Title: Proteome of J2 virus-immortalised mouse bone marrow-derived macrophages (iBMDM) [1-286 of 6297]

Bone marrow-derived macrophages from wild-type C57BL/6J mice were immortalised by infection with the J2 retrovirus, which carries the v-raf and v-myc oncogenes. The cells were then weaned off L929-conditioned medium over two to three months so that they grow independently of added growth factor. Whole-cell lysates were analysed by label-free data-independent acquisition mass spectrometry.

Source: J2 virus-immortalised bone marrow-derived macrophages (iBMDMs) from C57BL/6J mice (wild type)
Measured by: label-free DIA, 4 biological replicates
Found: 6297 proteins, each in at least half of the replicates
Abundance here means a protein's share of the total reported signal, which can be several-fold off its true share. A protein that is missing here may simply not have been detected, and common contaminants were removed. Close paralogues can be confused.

H4c1 Histone H4 [39000 ppm]
H2bc14/H2bc1/H2bc3/… Histone H2B type 1-M [21000 ppm]
Eef1a1/Eef1a2 Elongation factor 1-alpha 1 [20000 ppm]
H3-5/H3c1/H3c2/… Histone H3.3C [19000 ppm]
Gapdh Glyceraldehyde-3-phosphate dehydrogenase [16000 ppm]
Actb Actin, cytoplasmic 1 [15000 ppm]
Prdx1 Peroxiredoxin-1 [12000 ppm]
Mif Macrophage migration inhibitory factor [10000 ppm]
Ppia Peptidyl-prolyl cis-trans isomerase A [9500 ppm]
Npm1 Nucleophosmin [8900 ppm]
Hspa8 Heat shock cognate 71 kDa protein [8900 ppm]
Pkm Pyruvate kinase PKM [8500 ppm]
Eno1 Alpha-enolase [8300 ppm]
Hsp90ab1 Heat shock protein HSP 90-beta [7800 ppm]
Aldoa Fructose-bisphosphate aldolase A [6500 ppm]
Ncl Nucleolin [6400 ppm]
Trap1 Heat shock protein 75 kDa, mitochondrial [6300 ppm]
Atp5f1b ATP synthase F(1) complex catalytic subunit beta, mitochondrial [4800 ppm]
Ptma Prothymosin alpha [4600 ppm]
Pfn1 Profilin-1 [4300 ppm]
Eef2 Elongation factor 2 [4300 ppm]
Fkbp1a Peptidyl-prolyl cis-trans isomerase FKBP1A [4100 ppm]
Atp5f1a ATP synthase F(1) complex subunit alpha, mitochondrial [4000 ppm]
Hspa2/Hspa8 Heat shock-related 70 kDa protein 2 [4000 ppm]
Fabp5 Fatty acid-binding protein 5 [3900 ppm]
Rps4x Small ribosomal subunit protein eS4 [3900 ppm]
Hspa5 Endoplasmic reticulum chaperone BiP [3800 ppm]
H1-5 Histone H1.5 [3700 ppm]
Rpl14 Large ribosomal subunit protein eL14 [3700 ppm]
Tkt Transketolase [3600 ppm]
Hspd1 60 kDa heat shock protein, mitochondrial [3600 ppm]
Hnrnpu Heterogeneous nuclear ribonucleoprotein U [3400 ppm]
Rps25 Small ribosomal subunit protein eS25 [3400 ppm]
Rps28 Small ribosomal subunit protein eS28 [3400 ppm]
Pgam1 Phosphoglycerate mutase 1 [3400 ppm]
Ldha L-lactate dehydrogenase A chain [3400 ppm]
Hnrnpa2b1 Heterogeneous nuclear ribonucleoproteins A2/B1 [3400 ppm]
Pdia3 Protein disulfide-isomerase A3 [3300 ppm]
Pgam2/Pgam1 Phosphoglycerate mutase 2 [3300 ppm]
Hspe1 10 kDa heat shock protein, mitochondrial [3300 ppm]
Lgals3 Galectin-3 [3200 ppm]
Pcna Proliferating cell nuclear antigen [3200 ppm]
Eif5a Eukaryotic translation initiation factor 5A-1 [3100 ppm]
Lcp1 Plastin-2 [3100 ppm]
H2az1/H2az2 Histone H2A.Z [3000 ppm]
Rps8 Small ribosomal subunit protein eS8 [3000 ppm]
Rps26 Small ribosomal subunit protein eS26 [2900 ppm]
Rhoc/Rhoa Rho-related GTP-binding protein RhoC [2900 ppm]
Rpl8 Large ribosomal subunit protein uL2 [2900 ppm]
Rpl23 Large ribosomal subunit protein uL14 [2800 ppm]
Rpl6 Large ribosomal subunit protein eL6 [2800 ppm]
Ran GTP-binding nuclear protein Ran [2700 ppm]
Tubb1/Tubb4b/Tubb5/… Tubulin beta-1 chain [2700 ppm]
Tuba4a/Tuba1c Tubulin alpha-4A chain [2700 ppm]
Shmt2 Serine hydroxymethyltransferase, mitochondrial [2700 ppm]
Tpi1 Triosephosphate isomerase [2600 ppm]
Mdh2 Malate dehydrogenase, mitochondrial [2600 ppm]
Rpl18 Large ribosomal subunit protein eL18 [2500 ppm]
Rps18 Small ribosomal subunit protein uS13 [2500 ppm]
Rps9 Small ribosomal subunit protein uS4 [2500 ppm]
Hspa9 Stress-70 protein, mitochondrial [2500 ppm]
Ctsz Cathepsin Z [2500 ppm]
Vim Vimentin [2500 ppm]
Rpl7a Large ribosomal subunit protein eL8 [2400 ppm]
Ctsk Cathepsin K [2400 ppm]
Calr Calreticulin [2400 ppm]
Rpl31 Large ribosomal subunit protein eL31 [2400 ppm]
Rps3a Small ribosomal subunit protein eS1 [2400 ppm]
Tubb5 Tubulin beta-5 chain [2300 ppm]
Rps2 Small ribosomal subunit protein uS5 [2300 ppm]
Pcbp1 Poly(rC)-binding protein 1 [2300 ppm]
Actg2/Acta1 Actin, gamma-enteric smooth muscle [2300 ppm]
Tubb4b/Tubb5/Tubb2a/… Tubulin beta-4B chain [2300 ppm]
Capg Macrophage-capping protein [2300 ppm]
Rpl13 Large ribosomal subunit protein eL13 [2300 ppm]
Cfl1 Cofilin-1 [2300 ppm]
Rps27a/Uba52 Ubiquitin-ribosomal protein eS31 fusion protein [2300 ppm]
Rps29 Small ribosomal subunit protein uS14 [2300 ppm]
Rps6 Small ribosomal subunit protein eS6 [2200 ppm]
Eif4a2/Eif4a1 Eukaryotic initiation factor 4A-II [2200 ppm]
Rpl35a Large ribosomal subunit protein eL33 [2200 ppm]
Rpsa Small ribosomal subunit protein uS2 [2100 ppm]
Pgk2/Pgk1 Phosphoglycerate kinase 2 [2100 ppm]
Phgdh D-3-phosphoglycerate dehydrogenase [2100 ppm]
Rpl27a Large ribosomal subunit protein uL15 [2000 ppm]
Hsp90aa1 Heat shock protein HSP 90-alpha [2000 ppm]
Hsp90b1 Endoplasmin [2000 ppm]
Rps3 Small ribosomal subunit protein uS3 [2000 ppm]
Pa2g4 Proliferation-associated protein 2G4 [2000 ppm]
Hnrnpk Heterogeneous nuclear ribonucleoprotein K [2000 ppm]
Pgk1 Phosphoglycerate kinase 1 [2000 ppm]
Rpl22 Large ribosomal subunit protein eL22 [1900 ppm]
Rpl7 Large ribosomal subunit protein uL30 [1900 ppm]
Rps11 Small ribosomal subunit protein uS17 [1900 ppm]
Rpl12 Large ribosomal subunit protein uL11 [1900 ppm]
Gstm1 Glutathione S-transferase Mu 1 [1900 ppm]
Rplp2 Large ribosomal subunit protein P2 [1900 ppm]
Rpl19 Large ribosomal subunit protein eL19 [1800 ppm]
Rpl11 Large ribosomal subunit protein uL5 [1800 ppm]
P4hb Protein disulfide-isomerase [1800 ppm]
Cotl1 Coactosin-like protein [1800 ppm]
Rpl10a Large ribosomal subunit protein uL1 [1800 ppm]
Rpl21 Large ribosomal subunit protein eL21 [1800 ppm]
Tuba1c Tubulin alpha-1C chain [1800 ppm]
Rac3/Rac1/Rac2 Ras-related C3 botulinum toxin substrate 3 [1700 ppm]
Vdac2 Non-selective voltage-gated ion channel VDAC2 [1700 ppm]
Rps19 Small ribosomal subunit protein eS19 [1700 ppm]
Rpl27 Large ribosomal subunit protein eL27 [1700 ppm]
Rnh1 Ribonuclease inhibitor [1700 ppm]
Set Protein SET [1700 ppm]
Rpl4 Large ribosomal subunit protein uL4 [1700 ppm]
Gemin5 Gem-associated protein 5 [1700 ppm]
Serbp1 SERPINE1 mRNA-binding protein 1 [1600 ppm]
Gsto1 Glutathione S-transferase omega-1 [1600 ppm]
Anxa5 Annexin A5 [1600 ppm]
Ywhag 14-3-3 protein gamma [1600 ppm]
Rpl15 Large ribosomal subunit protein eL15 [1600 ppm]
Rps15a Small ribosomal subunit protein uS8 [1500 ppm]
Hnrnpc Heterogeneous nuclear ribonucleoproteins C1/C2 [1500 ppm]
Rps16 Small ribosomal subunit protein uS9 [1500 ppm]
Eif4a1 Eukaryotic initiation factor 4A-I [1500 ppm]
Tpm3 Tropomyosin alpha-3 chain [1500 ppm]
Rbm3 RNA-binding protein 3 [1500 ppm]
Rps14 Small ribosomal subunit protein uS11 [1500 ppm]
Gpnmb Transmembrane glycoprotein NMB [1500 ppm]
Rpl5 Large ribosomal subunit protein uL18 [1500 ppm]
Rpl26 Large ribosomal subunit protein uL24 [1400 ppm]
Hnrnpab Heterogeneous nuclear ribonucleoprotein A/B [1400 ppm]
Rack1 Small ribosomal subunit protein RACK1 [1400 ppm]
Eef1g Elongation factor 1-gamma [1400 ppm]
Hnrnpf Heterogeneous nuclear ribonucleoprotein F [1400 ppm]
Cd68 Macrosialin [1400 ppm]
Rps7 Small ribosomal subunit protein eS7 [1400 ppm]
Got2 Aspartate aminotransferase, mitochondrial [1400 ppm]
Mtco2 Cytochrome c oxidase subunit 2 [1400 ppm]
Srsf3 Serine/arginine-rich splicing factor 3 [1300 ppm]
Rps12 Small ribosomal subunit protein eS12 [1300 ppm]
Hmgb2 High mobility group protein B2 [1300 ppm]
Aldh2 Aldehyde dehydrogenase, mitochondrial [1300 ppm]
Rps5 Small ribosomal subunit protein uS7 [1300 ppm]
Rps13 Small ribosomal subunit protein uS15 [1300 ppm]
Rpl3 Large ribosomal subunit protein uL3 [1300 ppm]
Ctsd Cathepsin D [1200 ppm]
Rpl30 Large ribosomal subunit protein eL30 [1200 ppm]
Atp6v1b2 V-type proton ATPase subunit B, brain isoform [1200 ppm]
Lmna Prelamin-A/C [1200 ppm]
Taldo1 Transaldolase [1200 ppm]
Hnrnpa1 Heterogeneous nuclear ribonucleoprotein A1 [1200 ppm]
Srsf1 Serine/arginine-rich splicing factor 1 [1200 ppm]
Hint1 Adenosine 5'-monophosphoramidase HINT1 [1200 ppm]
H1-2 Histone H1.2 [1200 ppm]
Rpl28 Large ribosomal subunit protein eL28 [1200 ppm]
Blvra Biliverdin reductase A [1200 ppm]
Srm Spermidine synthase [1200 ppm]
Hnrnpa3 Heterogeneous nuclear ribonucleoprotein A3 [1200 ppm]
Ywhaz 14-3-3 protein zeta/delta [1200 ppm]
Slc25a5 ADP/ATP translocase 2 [1200 ppm]
Rpl9 Large ribosomal subunit protein uL6 [1200 ppm]
Sod1 Superoxide dismutase [Cu-Zn] [1100 ppm]
Hnrnpl Heterogeneous nuclear ribonucleoprotein L [1100 ppm]
Rpl17 Large ribosomal subunit protein uL22 [1100 ppm]
Rps21 Small ribosomal subunit protein eS21 [1100 ppm]
Eef1d Elongation factor 1-delta [1100 ppm]
Fau Ubiquitin-like FUBI-ribosomal protein eS30 fusion protein [1100 ppm]
Rps20 Small ribosomal subunit protein uS10 [1100 ppm]
Coro1a Coronin-1A [1100 ppm]
Slc25a4/Slc25a5 ADP/ATP translocase 1 [1100 ppm]
Atp6v1a V-type proton ATPase catalytic subunit A [1100 ppm]
Fabp4 Fatty acid-binding protein, adipocyte [1100 ppm]
Rpl39 Large ribosomal subunit protein eL39 [1100 ppm]
Psat1 Phosphoserine aminotransferase [1100 ppm]
Cltc Clathrin heavy chain 1 [1100 ppm]
Rps23 Small ribosomal subunit protein uS12 [1100 ppm]
Akr1a1 Aldo-keto reductase family 1 member A1 [1100 ppm]
Akr1b1 Aldo-keto reductase family 1 member B1 [1100 ppm]
Vcp Transitional endoplasmic reticulum ATPase [1100 ppm]
Pebp1 Phosphatidylethanolamine-binding protein 1 [1100 ppm]
Rab33b Ras-related protein Rab-33B [1000 ppm]
Rpl24 Large ribosomal subunit protein eL24 [1000 ppm]
Hnrnpm Heterogeneous nuclear ribonucleoprotein M [1000 ppm]
Pgd 6-phosphogluconate dehydrogenase, decarboxylating [1000 ppm]
Oxct1 Succinyl-CoA:3-ketoacid coenzyme A transferase 1, mitochondrial [1000 ppm]
Rpl36 Large ribosomal subunit protein eL36 [1000 ppm]
Rpl18a Large ribosomal subunit protein eL20 [1000 ppm]
Atp5mg ATP synthase F(0) complex subunit g, mitochondrial [990 ppm]
Rpl10 Large ribosomal subunit protein uL16 [990 ppm]
Stmn1 Stathmin [980 ppm]
Fbll1 RNA 2'-O-methyltransferase FBLL1 [980 ppm]
Ptges3 Prostaglandin E synthase 3 [960 ppm]
Sh3bgrl3 SH3 domain-binding glutamic acid-rich-like protein 3 [960 ppm]
Pcbp3/Pcbp1/Pcbp2 Poly(rC)-binding protein 3 [940 ppm]
Rps27 Small ribosomal subunit protein eS27 [940 ppm]
Phb1 Prohibitin 1 [940 ppm]
U2af1 Splicing factor U2AF 35 kDa subunit [930 ppm]
Msn Moesin [930 ppm]
Mdh1 Malate dehydrogenase, cytoplasmic [910 ppm]
Slc25a3 Solute carrier family 25 member 3 [910 ppm]
Rpl35 Large ribosomal subunit protein uL29 [900 ppm]
Hmgb1 High mobility group protein B1 [900 ppm]
Ctsa Lysosomal protective protein [900 ppm]
Rpl34 Large ribosomal subunit protein eL34 [900 ppm]
Rpl23a Large ribosomal subunit protein uL23 [900 ppm]
Park7 Parkinson disease protein 7 homolog [890 ppm]
Rpl38 Large ribosomal subunit protein eL38 [890 ppm]
Pcbp2 Poly(rC)-binding protein 2 [890 ppm]
Apex1 DNA repair nuclease/redox regulator APEX1 [890 ppm]
Rpl13a Large ribosomal subunit protein uL13 [890 ppm]
Eif6 Eukaryotic translation initiation factor 6 [880 ppm]
Ptbp1 Polypyrimidine tract-binding protein 1 [880 ppm]
Sdha Succinate dehydrogenase [ubiquinone] flavoprotein subunit, mitochondrial [870 ppm]
Atp5f1d ATP synthase F(1) complex subunit delta, mitochondrial [870 ppm]
Aco2 Aconitate hydratase, mitochondrial [870 ppm]
Arhgdia Rho GDP-dissociation inhibitor 1 [870 ppm]
Cct5 T-complex protein 1 subunit epsilon [870 ppm]
Anp32b Acidic leucine-rich nuclear phosphoprotein 32 family member B [860 ppm]
Hnrnpd Heterogeneous nuclear ribonucleoprotein D0 [860 ppm]
Rpl29 Large ribosomal subunit protein eL29 [850 ppm]
Lyz2 Lysozyme C-2 [850 ppm]
Rab7a Ras-related protein Rab-7a [850 ppm]
Rps10 Small ribosomal subunit protein eS10 [850 ppm]
Trim28 Transcription intermediary factor 1-beta [840 ppm]
Ak2 Adenylate kinase 2, mitochondrial [840 ppm]
Psma1 Proteasome subunit alpha type-1 [840 ppm]
Phb2 Prohibitin-2 [830 ppm]
Pdia6 Protein disulfide-isomerase A6 [820 ppm]
Rap1a/Rap1b Ras-related protein Rap-1A [820 ppm]
Atp5f1c ATP synthase F(1) complex subunit gamma, mitochondrial [810 ppm]
Nampt Nicotinamide phosphoribosyltransferase [810 ppm]
Cs Citrate synthase, mitochondrial [800 ppm]
Vat1 Synaptic vesicle membrane protein VAT-1 homolog [790 ppm]
Cct8 T-complex protein 1 subunit theta [790 ppm]
Ywhae 14-3-3 protein epsilon [790 ppm]
Eef1b Elongation factor 1-beta [780 ppm]
Ddx39a/Ddx39b ATP-dependent RNA helicase DDX39A [780 ppm]
Cox4i1 Cytochrome c oxidase subunit 4 isoform 1, mitochondrial [780 ppm]
Nme2 Nucleoside diphosphate kinase B [780 ppm]
Arl8a/Arl8b ADP-ribosylation factor-like protein 8A [780 ppm]
Tagln2 Transgelin-2 [780 ppm]
Prpf19 Pre-mRNA-processing factor 19 [770 ppm]
Cct3 T-complex protein 1 subunit gamma [770 ppm]
Macroh2a1 Core histone macro-H2A.1 [770 ppm]
Fasn Fatty acid synthase [770 ppm]
Ahcy Adenosylhomocysteinase [760 ppm]
St13 Hsc70-interacting protein [760 ppm]
Ywhab 14-3-3 protein beta/alpha [760 ppm]
Cct4 T-complex protein 1 subunit delta [760 ppm]
Pabpc1 Polyadenylate-binding protein 1 [750 ppm]
Srsf2 Serine/arginine-rich splicing factor 2 [740 ppm]
Lgals1 Galectin-1 [740 ppm]
Ssb Lupus La protein homolog [740 ppm]
Rpl32 Large ribosomal subunit protein eL32 [740 ppm]
Ranbp1 Ran-specific GTPase-activating protein [730 ppm]
Atic Bifunctional purine biosynthesis protein ATIC [730 ppm]
Idh3a Isocitrate dehydrogenase [NAD] subunit alpha, mitochondrial [730 ppm]
Psma4 Proteasome subunit alpha type-4 [730 ppm]
Arpc4 Actin-related protein 2/3 complex subunit 4 [730 ppm]
Srsf6 Serine/arginine-rich splicing factor 6 [730 ppm]
Prdx2 Peroxiredoxin-2 [720 ppm]
Erp29 Endoplasmic reticulum resident protein 29 [720 ppm]
Atp5me ATP synthase F(0) complex subunit e, mitochondrial [720 ppm]
Mybbp1a Myb-binding protein 1A [720 ppm]
Tcp1 T-complex protein 1 subunit alpha [710 ppm]
Nudc Nuclear migration protein nudC [710 ppm]
Tecr Very-long-chain enoyl-CoA reductase [710 ppm]
Tpt1 Translationally-controlled tumor protein [710 ppm]
Eif2s1 Eukaryotic translation initiation factor 2 subunit 1 [700 ppm]
Arpc3 Actin-related protein 2/3 complex subunit 3 [700 ppm]
Gpi Glucose-6-phosphate isomerase [700 ppm]
Tardbp TAR DNA-binding protein 43 [700 ppm]
Krt8/Vim Keratin, type II cytoskeletal 8 [690 ppm]
Hdgf Hepatoma-derived growth factor [690 ppm]
Cat Catalase [690 ppm]
Sfpq Splicing factor, proline- and glutamine-rich [680 ppm]
Impdh2 Inosine-5'-monophosphate dehydrogenase 2 [680 ppm]
Ganab Neutral alpha-glucosidase AB [680 ppm]
Srsf7 Serine/arginine-rich splicing factor 7 [680 ppm]
Dld Dihydrolipoyl dehydrogenase, mitochondrial [680 ppm]
Stip1 Stress-induced-phosphoprotein 1 [680 ppm]
Rps15 Small ribosomal subunit protein uS19 [680 ppm]
Cox6c Cytochrome c oxidase subunit 6C [670 ppm]
Eif4b Eukaryotic translation initiation factor 4B [670 ppm]
Tufm Elongation factor Tu, mitochondrial [670 ppm]
Cct2 T-complex protein 1 subunit beta [670 ppm]
Lrrc59 Leucine-rich repeat-containing protein 59 [660 ppm]
Ddx3y/Ddx3x ATP-dependent RNA helicase DDX3Y [660 ppm]
H2ax Histone H2AX [660 ppm]

Proteins of growing cells rank high, such as nucleolin, nucleophosmin, PCNA, ribosomal proteins and mitochondrial chaperones (TRAP1, HSP60, HSP10). Macrophage migration inhibitory factor and galectin-3 are also among the most abundant proteins.